dat, D-alanine aminotransferase, Bacillus subtilis [O07597]

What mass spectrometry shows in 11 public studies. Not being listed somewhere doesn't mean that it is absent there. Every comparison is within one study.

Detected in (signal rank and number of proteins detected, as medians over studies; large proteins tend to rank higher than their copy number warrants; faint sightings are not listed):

- pellicle biofilm — rank 370 of 2500 (1 study)
- cultured cells — rank 480 of 1600 (7 studies, 120 to 1100)
- spores — rank 580 of 1800 (1 study)
- spores and germinating cells — rank 700 of 1500 (1 study)

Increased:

- 3% ethanol (60 min) vs untreated, in Bacillus subtilis PY79 wild-type cells: 4.2× (n=3)
- 3% ethanol (60 min) vs untreated, in stressosome deletion strain, in Bacillus subtilis PY79 cells with clean deletion of rsbRA-rsbS and all other stressosome components: 2.3× (n=3)
- 3% ethanol (60 min) vs untreated, in rsbRA/rsbS stop-codon strain, in Bacillus subtilis PY79 cells with stop codons in rsbRA and rsbS and deletion of other stressosome components: 2.6× (n=3)
- transition phase vs late exponential phase, wild type, in Bacillus subtilis 168 cells grown in LB: 3.5× (n=4)
- transition phase vs late exponential phase, ymcA deletion, in Bacillus subtilis 168 cells grown in LB: 2.2× (n=4)
- transition phase vs late exponential phase, (p)ppGpp0 mutant, in Bacillus subtilis 168 cells grown in LB: 2.5× (n=4)
- 20 h vs 8 h of biofilm growth, in pellicle biofilm of Bacillus subtilis NCIB 3610: 2.8× (n=3)
- 32 h vs 8 h of biofilm growth, in pellicle biofilm of Bacillus subtilis NCIB 3610: 3.5× (n=3)

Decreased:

- 60 min at 54 °C vs before heat shock, ymcA deletion, in Bacillus subtilis cultures grown in LB medium at 37 °C: 3.1× (n=3)
- ymcA deletion vs wild type, late exponential phase, in Bacillus subtilis 168 cells grown in LB: 2.1× (n=4)